## PA3317 – Outer membrane lipoprotein, Pseudomonas aeruginosa

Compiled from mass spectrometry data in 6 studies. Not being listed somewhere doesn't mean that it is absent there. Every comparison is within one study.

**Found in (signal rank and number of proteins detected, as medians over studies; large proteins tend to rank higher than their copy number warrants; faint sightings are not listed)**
cultured cells	#1200 of 3800 (4 studies, 430 to 2500)
cultured cells (Pseudomonas aeruginosa with Pseudomonas phage WCHPA-P1)	#1800 of 3400 (1 study)

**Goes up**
Pseudomonas aeruginosa clinical isolate LESB58 grown in cation-adjusted Mueller-Hinton broth | carbenicillin (4 h) vs untreated 4 h control | 22-fold (n=4)
Pseudomonas aeruginosa clinical isolate LESlike1 grown in cation-adjusted Mueller-Hinton broth | carbenicillin (4 h) vs untreated 4 h control | 4-fold (n=4)